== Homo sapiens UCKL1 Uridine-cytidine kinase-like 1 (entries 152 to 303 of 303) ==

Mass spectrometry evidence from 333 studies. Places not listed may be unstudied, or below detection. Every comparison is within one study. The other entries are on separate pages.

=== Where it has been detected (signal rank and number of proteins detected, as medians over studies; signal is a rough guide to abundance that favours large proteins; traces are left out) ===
Calu-3 cells (Homo sapiens with Severe acute respiratory syndrome coronavirus 2) | rank 4300 of 7400 (3 studies, 3700 to 4500)
foreskin fibroblasts | rank 4300 of 7200 (1 study)
CD8+ CAR-T cells | rank 4000 of 6400 (1 study)
OPM-2 cells | rank 4500 of 8100 (1 study)
osteoblasts | rank 4200 of 7100 (1 study)
HEK293 cells | rank 4300 of 7300 (21 studies, middle half 3900 to 4500)
embryoid bodies | rank 4300 of 7200 (1 study)
LS180 cells | rank 5300 of 11000 (1 study)
Caco-2 cells | rank 4200 of 6800 (3 studies, 3200 to 4400)
myocardium | rank 3900 of 6000 (1 study)
iPSC-derived microglia | rank 4100 of 6700 (2 studies)
QBI-293 cells | rank 4200 of 7000 (1 study)
HT-29 cells | rank 4600 of 8300 (4 studies, 2100 to 5200)
KM12SM cells | rank 4200 of 6700 (1 study)
bone marrow mesenchymal stromal cells | rank 3900 of 5800 (1 study)
cerebral organoids | rank 4500 of 7800 (1 study)
Calu-3 cells | rank 4400 of 7400 (2 studies, 4400 to 4500)
NB1 cells | rank 4700 of 8300 (2 studies, 4500 to 4900)
K562 cells | rank 4500 of 7600 (8 studies, middle half 4100 to 4900)
GP2d cells | rank 4000 of 6200 (1 study)
VL-17A cells | rank 4000 of 6100 (1 study)
HUVEC-CS cells | rank 4000 of 5900 (1 study)
SK-MEL-2 cells | rank 4200 of 6600 (1 study)
H460 cells | rank 4200 of 6500 (1 study)
hTERT RPE-1 cells | rank 4400 of 7100 (1 study)
fibroblasts (Homo sapiens with human cytomegalovirus) | rank 4200 of 6600 (1 study)
RCC4 cells | rank 4100 of 6300 (1 study)
A549-hACE2 cells (Homo sapiens with Severe acute respiratory syndrome coronavirus 2) | rank 4300 of 6700 (1 study)
ovarian tumor | rank 4900 of 8900 (1 study)
MM.1S cells | rank 4400 of 7000 (3 studies, 3700 to 4700)
bone marrow mesenchymal stem cells | rank 4400 of 7100 (1 study)
HEK293 Flp-In cells | rank 4800 of 8400 (1 study)
induced pluripotent stem cells | rank 4600 of 7800 (11 studies, middle half 3900 to 4900)
A549 cells (Homo sapiens with Influenza A virus) | rank 4900 of 8800 (2 studies, 4700 to 5100)
neurons | rank 4000 of 5800 (1 study)
MV4-11 cells | rank 4700 of 8100 (2 studies, 4500 to 5000)
T-ALL cells | rank 4600 of 7500 (1 study)
cervical squamous cell carcinoma cells | rank 4200 of 6300 (1 study)
A549-hACE2 cells | rank 4300 of 6700 (1 study)
TT cells | rank 4800 of 8100 (1 study)
KBM-7 cells | rank 4600 of 7500 (1 study)
ARPE-19 cells | rank 4800 of 8300 (1 study)
mammary xenograft tumor (Homo sapiens with Mus musculus) | rank 4800 of 8100 (1 study)
T-REx-293 cells | rank 5000 of 8900 (1 study)
H441 cells | rank 4700 of 7700 (2 studies, 4200 to 5200)
U-87 MG cells | rank 4700 of 7900 (2 studies, 4500 to 5000)
osteosarcoma cells | rank 4500 of 7100 (1 study)
NALM-6 cells | rank 4800 of 8100 (1 study)
JJN-3 cells | rank 4900 of 8400 (1 study)
colon goblet cells | rank 4400 of 6800 (1 study)
NCI-H929 cells | rank 5000 of 8500 (1 study)
HPAC cells | rank 4300 of 6100 (1 study)
MIA PaCa-2 cells | rank 4500 of 6800 (5 studies, 3300 to 5200)
MCF7 and T47D cells | rank 4700 of 7400 (1 study)
A549 cells | rank 4800 of 7500 (11 studies, middle half 4100 to 5000)
293T cells | rank 4800 of 7600 (1 study)
pericytes | rank 4400 of 6500 (1 study)
293T cells (Homo sapiens with Severe acute respiratory syndrome coronavirus 2) | rank 4800 of 7600 (1 study)
U2OS cells | rank 5000 of 8300 (4 studies, 4700 to 5900)
breast tumor | rank 4500 of 6700 (1 study)
iPSC-derived endothelial cells | rank 4500 of 6700 (1 study)
A431 cells | rank 4900 of 7900 (1 study)
MCF10A cells | rank 4700 of 7300 (4 studies, 3900 to 4900)
HaCaT cells | rank 5200 of 8400 (3 studies, 3400 to 5300)
colon organoids | rank 4900 of 7400 (1 study)
placenta barrier model | rank 4800 of 7000 (1 study)
neural stem cells | rank 5200 of 8400 (2 studies, 4300 to 6200)
cultured cancer cells | rank 5200 of 8300 (1 study)
SEM cells | rank 5100 of 8100 (1 study)
iPSC-derived cardiac cells | rank 4700 of 6800 (1 study)
giant cell tumor of bone cells | rank 4800 of 7000 (1 study)
liver sinusoidal endothelial cells | rank 4700 of 6800 (1 study)
kidney tubulointerstitium | rank 4700 of 6800 (1 study)
DLD-1 cells | rank 5500 of 9300 (2 studies, 5300 to 5800)
SK-N-BE(2) cells | rank 5000 of 7600 (1 study)
LS1034 cells | rank 5100 of 7900 (1 study)
Ewing sarcoma cells | rank 5000 of 7300 (1 study)
Huh7 cells | rank 5300 of 8200 (5 studies, 4000 to 6000)
prostate cancer organoids | rank 4900 of 7100 (1 study)
articular chondrocytes | rank 5000 of 7200 (1 study)
iPSC-derived cardiomyocytes | rank 6200 of 11000 (1 study)
microglia | rank 5100 of 7200 (1 study)
cholangiocytes | rank 5200 of 7500 (1 study)
Huh7 cells (Homo sapiens with Severe acute respiratory syndrome coronavirus 2) | rank 5200 of 7600 (1 study)
LP-1 cells | rank 5600 of 8100 (1 study)
lentoid bodies | rank 5900 of 8700 (1 study)
head and neck squamous cell carcinoma tumor | rank 6000 of 9200 (1 study)
SNU-C5 cells (Homo sapiens with Escherichia coli) | rank 6100 of 9100 (1 study)

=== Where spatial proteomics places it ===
cytosol | U2OS cells, HEK293 cells, SGBS adipocytes
cytosol, including cytoskeleton | U251 cells

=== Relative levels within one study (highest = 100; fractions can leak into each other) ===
HCC1419 cells 100, MDA-MB-157 cells 88, HCC1143 cells 78, SUM149PT cells 77, down to BT-20 cells 53
HCC2157 cells 100, MDA-MB-453 cells 83, MDA-MB-231 cells 82, SUM185PE cells 71, down to HCC1937 cells 57
KYSE-270 cells 100, COR-L24 cells 97, TT cells 82, SU.86.86 cells 37
SNU-182 cells 100, PLC/PRF/5 cells 70, HepG2 cells 70, HLE cells 62, down to Huh7 cells 24
NCI-H2030 cells 100, BLM cells 86, Jurkat cells 81, SK-MEL-2 cells 74, down to A431 cells 38
SNU-182 cells 100, PLC/PRF/5 cells 70, HepG2 cells 70, HLE cells 62, down to Huh7 cells 23

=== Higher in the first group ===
22Rv1 prostate cancer cells vs benign RWPE-1 cells, both in MEM — human 22Rv1 prostate cancer cells vs human RWPE-1 benign prostate epithelial cells — 1.7-fold (n=3)
EBV infection (2 days) vs uninfected — primary B cells isolated from human peripheral blood and cultured — 1.3-fold (n=3)
day 7 of neuronal induction vs undifferentiated iPSCs — human iPSC-derived cells carrying doxycycline-inducible NGN2, cultured feeder-free — 2-fold (n=3)
day 14 of neuronal induction vs undifferentiated iPSCs — human iPSC-derived cells carrying doxycycline-inducible NGN2, cultured feeder-free — 2-fold (n=3)
day 10 of neuronal differentiation vs undifferentiated iPSCs — human KOLF2.1J iPSCs differentiated into neurons in culture — 1.6-fold (n=5)
day 14 of neuronal differentiation vs undifferentiated iPSCs — human KOLF2.1J iPSCs differentiated into neurons in culture — 1.7-fold (n=5)
day 21 of neuronal differentiation vs undifferentiated iPSCs — human KOLF2.1J iPSCs differentiated into neurons in culture — 2.1-fold (n=5)
day 28 of neuronal differentiation vs undifferentiated iPSCs — human KOLF2.1J iPSCs differentiated into neurons in culture — 2-fold (n=5)
LNCaP prostate cancer cells vs benign RWPE-1 cells, both in MEM — human LNCaP prostate cancer cells vs human RWPE-1 benign prostate epithelial cells — 1.8-fold (n=3)
MDA-MB-231 triple-negative breast cancer cells vs non-tumorigenic MCF-10A cells — human MDA-MB-231 breast cancer cells vs human MCF-10A breast epithelial cells — 1.6-fold (n=9)
day 10 vs day 1 of differentiation, without IGF1 — primary human myotubes differentiated in culture from skeletal muscle myoblasts in serum-free medium — 3.1-fold (n=4)
PC3 prostate cancer cells vs benign RWPE-1 cells, both in MEM — human PC3 prostate cancer cells vs human RWPE-1 benign prostate epithelial cells — 2.7-fold (n=3)

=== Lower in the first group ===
embryoid bodies vs iPSCs — embryoid bodies differentiated from human hi12 iPSCs vs human hi12 induced pluripotent stem cells — 1.4-fold (n=3)
embryoid body differentiation vs undifferentiated stem cells — embryoid bodies differentiated from human H9 embryonic stem cells vs human H9 embryonic stem cells — 1.3-fold (n=3)
invasive carcinoma vs FOXJ1-negative epithelium — laser-microdissected epithelial cells from human fallopian tube lesions and high-grade serous carcinoma — 1.5-fold (n=6)
5 µM FRB44 vs untreated — patient-derived GNS166 glioma stem cells cultured as adherent neural stem cell cultures — 1.7-fold (n=4)
5 µM FRB56 vs untreated — patient-derived GNS166 glioma stem cells cultured as adherent neural stem cell cultures — 1.6-fold (n=4)
indisulam (24 h) vs DMSO — human HCT116 cells — 1.5-fold (n=6)
DMAG-17 (3 days) vs untreated — proliferative early-passage human IMR90 lung fibroblasts — 1.7-fold (n=3)
induced hepatocytes vs iPSCs, both control — induced hepatocytes differentiated from human iPSCs in culture vs human induced pluripotent stem cells — 1.7-fold (n=5)
day 4 vs day 0 of neuronal differentiation — H9 human embryonic stem cells differentiating into induced neurons by NGN2 induction — 1.3-fold (n=2)
tamoxifen-resistant (TAMR) vs parental, both serum-starved and unstimulated — human MCF7 breast cancer cells — 1.6-fold (n=3)
palbociclib (7 days) vs DMSO, in serum-containing medium — human MDA-MB-231 breast cancer cells — 1.3-fold (n=2)
E14 (1 µM, 18 h) vs DMSO — human MM.1S multiple myeloma cells — 1.6-fold (n=4)
day 59 duct-like organoids vs day 13 pancreatic progenitors — pancreatic cells differentiated in vitro from human embryonic stem cell line HUES8 — 1.4-fold (n=3)
5 uM brequinar (24 h) vs DMSO — human PaTu-8902 pancreatic cancer cells — 1.5-fold (n=3)
500 nM brequinar (7 days) vs DMSO — human PaTu-8902 pancreatic cancer cells — 1.9-fold (n=3)
5 uM brequinar (7 days) vs DMSO — human PaTu-8902 pancreatic cancer cells — 3-fold (n=3)
diclofenac (6 h) vs untreated — primary human hepatocytes in culture — 1.6-fold (n=3)
500 nM decitabine vs untreated — human SKOV3-IP1 ovarian cancer cells — quantified only in control (n=3)
4 days vs 0 min of differentiation — human pluripotent stem cells differentiating into cerebral organoids — 1.3-fold (n=4)
PMA-differentiated M0 macrophages vs undifferentiated THP-1 monocytes — PMA-differentiated human THP-1 macrophages vs human THP-1 cells — 1.5-fold (n=3)
temozolomide for 6 days vs untreated — human U251 glioblastoma cells under continuous temozolomide treatment — 1.7-fold (n=5)

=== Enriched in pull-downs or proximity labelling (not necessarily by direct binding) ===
CPOX-HA pull-down vs mock — anti-HA pull-downs from human HEK293 cells — quantified only in CPOX-HA (n=4)
Af1521 beads vs empty beads, with macrodomain 1 mutant PARP14 expressed — Af1521 macrodomain pull-downs from human HEK293T cells expressing YFP-PARP14 vs empty control-bead pull-downs from human HEK293T cells expressing YFP-PARP14 — 2-fold (n=5, technical repeats)
673A-MA probe pull-down vs DMSO no-probe control — streptavidin pull-downs from human cells with doxycycline-induced NRAS Q61R expression after 14 days of senescence induction — quantified only in 673A-MA probe (n=4)

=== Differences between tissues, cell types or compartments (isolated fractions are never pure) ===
foreskin fibroblasts vs H9 embryonic stem cells — Homo sapiens — 1.3-fold lower (n=3)
foreskin fibroblasts vs HS980 embryonic stem cells — Homo sapiens — 1.6-fold lower (n=3)
HCT116 vs HCT15 cells, both with BSA vehicle — Homo sapiens — 1.6-fold higher (n=6)
HepG2 cells vs PH5CH hepatocytes — Homo sapiens — 1.5-fold higher (n=3)
fibroblast-like synoviocytes vs mesenchymal stromal cells — Homo sapiens — 4.7-fold lower (n=5)

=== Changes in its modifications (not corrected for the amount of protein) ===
S13 phosphorylation (Q9NWZ5): okadaic acid vs untreated — human retinal pigment epithelial cells — 1.5-fold higher (n=3)
S13 phosphorylation (Q9NWZ5): DYRK1A(WT)-SFB overexpression vs parental — human RPE-1 retinal pigment epithelial cells — 1.5-fold lower (n=4)
S13 phosphorylation (Q9NWZ5): kinase-dead DYRK1A(K188R)-SFB vs wild-type DYRK1A-SFB overexpression — human RPE-1 retinal pigment epithelial cells — 1.4-fold higher (n=4)
S16 phosphorylation (Q9NWZ5): cisplatin for 24 h vs untreated, V5 control cells — human OVCAR5 ovarian cancer cells — 1.8-fold lower (n=4)
S16 phosphorylation (Q9NWZ5): DYRK1A(WT)-SFB overexpression vs parental — human RPE-1 retinal pigment epithelial cells — 1.3-fold lower (n=4)
S539 phosphorylation (Q9NWZ5): activation for 6 h vs unstimulated — human Jurkat T cells — 1.7-fold lower (n=3)
S539 phosphorylation (Q9NWZ5): cisplatin for 24 h vs untreated, V5 control cells — human OVCAR5 ovarian cancer cells — 2.2-fold lower (n=4)
S539 phosphorylation (Q9NWZ5): DYRK1B-SFB overexpression (doxycycline, 36 h) vs DYRK1B control line — human RPE1 epithelial cells — 1.5-fold lower (n=2)
S56 phosphorylation (Q9NWZ5): MRTX1257 (24 h) vs DMSO — human NCI-H358 lung cancer cells — 2.3-fold lower (n=4)
S56 phosphorylation (Q9NWZ5): MRTX1257 (24 h) vs DMSO — human MIA PaCa-2 pancreatic cancer cells — 2.6-fold lower (n=4)
S56 phosphorylation (Q9NWZ5): vvDD-IL2 vaccinia virus infection vs mock — human PANC-1 pancreatic carcinoma cells — 1.3-fold lower (n=4)
S56 phosphorylation (Q9NWZ5): DYRK1B-SFB overexpression (doxycycline, 36 h) vs DYRK1B control line — human RPE1 epithelial cells — 2.2-fold lower (n=2)
S56 phosphorylation (Q9NWZ5): DYRK1A(WT)-SFB overexpression vs parental — human RPE-1 retinal pigment epithelial cells — 2.2-fold lower (n=4)
S56 phosphorylation (Q9NWZ5): kinase-dead DYRK1A(K188R)-SFB vs wild-type DYRK1A-SFB overexpression — human RPE-1 retinal pigment epithelial cells — 2.1-fold higher (n=4)
S56 phosphorylation (Q9NWZ5): MRTX1257 (24 h) vs DMSO — human SW837 colorectal cancer cells — 1.8-fold lower (n=4)